LOC100805393 (magnesium-protoporphyrin IX monomethyl ester (oxidative) cyclase) in Glycine max

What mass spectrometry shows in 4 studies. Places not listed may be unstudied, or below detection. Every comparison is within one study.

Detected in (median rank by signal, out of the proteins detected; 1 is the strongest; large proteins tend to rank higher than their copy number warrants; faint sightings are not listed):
  leaf  #560 of 1900 (3 studies, 410 to 920)
  root  #3000 of 5500 (1 study)

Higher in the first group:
  low phosphate vs high phosphate, in first trifoliate leaves of soybean (Williams 82) seedlings grown hydroponically: 1.7× (n=3)